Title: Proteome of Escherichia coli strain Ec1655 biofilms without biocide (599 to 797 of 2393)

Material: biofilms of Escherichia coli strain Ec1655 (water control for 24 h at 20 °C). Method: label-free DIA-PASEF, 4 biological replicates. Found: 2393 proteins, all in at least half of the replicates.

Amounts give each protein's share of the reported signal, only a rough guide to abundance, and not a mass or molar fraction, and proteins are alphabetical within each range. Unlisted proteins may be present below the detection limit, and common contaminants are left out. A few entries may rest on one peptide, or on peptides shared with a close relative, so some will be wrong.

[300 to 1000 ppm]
- artI – Putative ABC transporter arginine-binding protein 2
- asnB – Asparagine synthetase B [glutamine-hydrolyzing]
- gabD – Succinate-semialdehyde dehydrogenase [NADP(+)] GabD
- kdgR – HTH-type transcriptional regulator KdgR
- metH – Methionine synthase
- msbA – ATP-dependent lipid A-core flippase
- ndh – Type II NADH:quinone oxidoreductase
- tas – Protein tas

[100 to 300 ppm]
- accA – Acetyl-coenzyme A carboxylase carboxyl transferase subunit alpha
- agaR – Putative aga operon transcriptional repressor
- ahpF – Alkyl hydroperoxide reductase subunit F
- ansB – L-asparaginase 2
- argG – Argininosuccinate synthase
- aroC – Chorismate synthase
- aroG – Phospho-2-dehydro-3-deoxyheptonate aldolase, Phe-sensitive
- bglA – 6-phospho-beta-glucosidase BglA
- bioD2 – ATP-dependent dethiobiotin synthetase BioD 2
- btsT – Pyruvate/proton symporter BtsT
- can – Carbonic anhydrase 2
- codA – Cytosine deaminase
- corC – Magnesium and cobalt efflux protein CorC
- cpxR – Transcriptional regulatory protein CpxR
- cspD – Cold shock-like protein CspD
- cysI – Sulfite reductase [NADPH] hemoprotein beta-component
- cysJ – Sulfite reductase [NADPH] flavoprotein alpha-component
- cysP – Thiosulfate-binding protein
- dadA – D-amino acid dehydrogenase
- damX – Cell division protein DamX
- dapB – 4-hydroxy-tetrahydrodipicolinate reductase
- dctA – Aerobic C4-dicarboxylate transport protein
- dcuC – Anaerobic C4-dicarboxylate transporter DcuC
- dcyD – D-cysteine desulfhydrase
- ddlA – D-alanine--D-alanine ligase A
- dld – Quinone-dependent D-lactate dehydrogenase
- dmsB – Anaerobic dimethyl sulfoxide reductase chain B
- dnaN – Beta sliding clamp
- dppF – Dipeptide transport ATP-binding protein DppF
- dsbA – Thiol:disulfide interchange protein DsbA
- dsbC – Thiol:disulfide interchange protein DsbC
- elaA – Protein ElaA
- evgA – DNA-binding transcriptional activator EvgA
- fadB – Fatty acid oxidation complex subunit alpha
- ffh – Signal recognition particle protein
- fic – Probable protein adenylyltransferase Fic
- flgL – Flagellar hook-associated protein 3
- flu – Antigen 43
- fnr – Fumarate and nitrate reduction regulatory protein
- folM – Dihydromonapterin reductase
- fre – NAD(P)H-flavin reductase
- frmA – S-(hydroxymethyl)glutathione dehydrogenase
- ftsY – Signal recognition particle receptor FtsY
- fumA – Fumarate hydratase class I, aerobic
- fumB – Fumarate hydratase class I, anaerobic
- fumC – Fumarate hydratase class II
- galK – Galactokinase
- garL – 5-keto-4-deoxy-D-glucarate aldolase
- garR – 2-hydroxy-3-oxopropionate reductase
- gdhA – NADP-specific glutamate dehydrogenase
- glaH – Glutarate 2-hydroxylase
- glk – Glucokinase
- glmU – Bifunctional protein GlmU
- gloB – Hydroxyacylglutathione hydrolase GloB
- gloC – Hydroxyacylglutathione hydrolase GloC
- glpC – Anaerobic glycerol-3-phosphate dehydrogenase subunit C
- glsA1 – Glutaminase 1
- gmk – Guanylate kinase
- gor – Glutathione reductase
- gpsA – Glycerol-3-phosphate dehydrogenase [NAD(P)+]
- gstA – Glutathione S-transferase GstA
- hemB – Delta-aminolevulinic acid dehydratase
- hisC – Histidinol-phosphate aminotransferase
- hpf – Ribosome hibernation promoting factor
- hupB – DNA-binding protein HU-beta
- ilvH – Acetolactate synthase isozyme 3 small subunit
- infA – Translation initiation factor IF-1
- iscR – HTH-type transcriptional regulator IscR
- ispF – 2-C-methyl-D-erythritol 2,4-cyclodiphosphate synthase
- ispG – 4-hydroxy-3-methylbut-2-en-1-yl diphosphate synthase (flavodoxin)
- ispH – 4-hydroxy-3-methylbut-2-enyl diphosphate reductase
- leuD – 3-isopropylmalate dehydratase small subunit
- livJ – Leu/Ile/Val-binding protein
- lolA – Outer-membrane lipoprotein carrier protein
- lolB – Outer-membrane lipoprotein LolB
- malK – Maltose/maltodextrin import ATP-binding protein MalK
- malM – Maltose operon periplasmic protein
- manY – PTS system mannose-specific EIIC component
- miaB – tRNA-2-methylthio-N(6)-dimethylallyladenosine synthase
- mioC – Protein MioC
- mlaD – Intermembrane phospholipid transport system binding protein MlaD
- mnmA – tRNA-specific 2-thiouridylase MnmA
- moeA – Molybdopterin molybdenumtransferase
- mpl – UDP-N-acetylmuramate--L-alanyl-gamma-D-glutamyl-meso-2,6-diaminoheptandioate ligase
- mppA – Periplasmic murein peptide-binding protein MppA
- mrp – Iron-sulfur cluster carrier protein
- msrC – Free methionine-R-sulfoxide reductase
- msyB – Acidic protein MsyB
- nagD – Ribonucleotide monophosphatase NagD
- narZ – Respiratory nitrate reductase 2 alpha chain
- nfsB – Oxygen-insensitive NAD(P)H nitroreductase
- nuoG – NADH-quinone oxidoreductase subunit G
- nuoI – NADH-quinone oxidoreductase subunit I
- nupC – Nucleoside permease NupC
- otsA – Trehalose-6-phosphate synthase
- pal – Peptidoglycan-associated lipoprotein
- panC – Pantothenate synthetase
- pdxB – Erythronate-4-phosphate dehydrogenase
- pdxJ – Pyridoxine 5'-phosphate synthase
- pepA – Cytosol aminopeptidase
- pepT – Peptidase T
- pflA – Pyruvate formate-lyase 1-activating enzyme
- pheA – Bifunctional chorismate mutase/prephenate dehydratase
- pitA – Low-affinity inorganic phosphate transporter PitA
- plsC – 1-acyl-sn-glycerol-3-phosphate acyltransferase
- potA – Spermidine/putrescine import ATP-binding protein PotA
- ppiA – Peptidyl-prolyl cis-trans isomerase A
- proQ – RNA chaperone ProQ
- psiF – Phosphate starvation-inducible protein PsiF
- pspA – Phage shock protein A
- purR – HTH-type transcriptional repressor PurR
- pyrH – Uridylate kinase
- rbsA – Ribose import ATP-binding protein RbsA
- rfbB – dTDP-glucose 4,6-dehydratase 1
- rhaM – L-rhamnose mutarotase
- rhlE – ATP-dependent RNA helicase RhlE
- ribF – Bifunctional riboflavin kinase/FMN adenylyltransferase
- rnb – Exoribonuclease 2
- rnr – Ribonuclease R
- rob – Right origin-binding protein
- rodZ – Cytoskeleton protein RodZ
- rpoZ – DNA-directed RNA polymerase subunit omega
- rsuA – Ribosomal small subunit pseudouridine synthase A
- secA – Protein translocase subunit SecA
- secB – Protein-export protein SecB
- secD – Protein translocase subunit SecD
- secF – Protein translocase subunit SecF
- secG – Protein-export membrane protein SecG
- secY – Protein translocase subunit SecY
- slp – Outer membrane protein Slp
- slyA – Transcriptional regulator SlyA
- slyB – Outer membrane lipoprotein SlyB
- slyD – FKBP-type peptidyl-prolyl cis-trans isomerase SlyD
- smpB – SsrA-binding protein
- sspB – Stringent starvation protein B
- sufA – Iron-sulfur cluster assembly protein SufA
- sufC – Probable ATP-dependent transporter SufC
- tcyP – L-cystine transporter TcyP
- tldD – Metalloprotease TldD
- tnaB – Low affinity tryptophan permease
- tolC – Outer membrane protein TolC
- trg – Methyl-accepting chemotaxis protein III
- trpA – Tryptophan synthase alpha chain
- tsaC – Threonylcarbamoyl-AMP synthase
- ubiE – Ubiquinone/menaquinone biosynthesis C-methyltransferase UbiE
- ubiK – Ubiquinone biosynthesis accessory factor UbiK
- ucpA – Oxidoreductase UcpA
- uxuA – Mannonate dehydratase
- wbbI – Beta-1,6-galactofuranosyltransferase WbbI
- wzzB – Chain length determinant protein
- yaiA – Uncharacterized protein YaiA
- yajD – Putative HNH nuclease YajD
- yajL – Protein/nucleic acid deglycase 3
- ybaA – Uncharacterized protein YbaA
- ybcJ – Putative RNA-binding protein YbcJ
- ybhG – UPF0194 membrane protein YbhG
- ybiT – Probable ATP-binding protein YbiT
- ybiU – Uncharacterized protein YbiU
- ybjQ – UPF0145 protein YbjQ
- yceF – 7-methyl-GTP pyrophosphatase
- yceH – UPF0502 protein YceH
- yciE – Protein YciE
- yciO – Uncharacterized protein YciO
- ydcJ – 2-oxoadipate dioxygenase/decarboxylase
- ydjA – Putative NAD(P)H nitroreductase YdjA
- yebV – Uncharacterized protein YebV
- yebY – Uncharacterized protein YebY
- yeeN – Probable transcriptional regulatory protein YeeN
- yegP – UPF0339 protein YegP
- yfhM – Alpha-2-macroglobulin
- ygdR – Uncharacterized lipoprotein YgdR
- yggL – Uncharacterized protein YggL
- yggN – Uncharacterized protein YggN
- yggX – Probable Fe(2+)-trafficking protein
- yghA – Uncharacterized oxidoreductase YghA
- ygiM – Uncharacterized protein YgiM
- ygiN – Probable quinol monooxygenase YgiN
- yhhX – Uncharacterized oxidoreductase YhhX
- yhjG – AsmA family protein YhjG
- yibN – Uncharacterized protein YibN
- yidC – Membrane protein insertase YidC
- yieP – Uncharacterized HTH-type transcriptional regulator YieP
- yihX – Alpha-D-glucose 1-phosphate phosphatase YihX
- yjbD – Uncharacterized protein YjbD
- yjdC – HTH-type transcriptional regulator YjdC
- yjgH – RutC family protein YjgH
- yjgR – Uncharacterized protein YjgR
- ymdB – O-acetyl-ADP-ribose deacetylase
- yobA – Protein YobA
- yqjG – Glutathionyl-hydroquinone reductase YqjG
- ytfJ – Uncharacterized protein YtfJ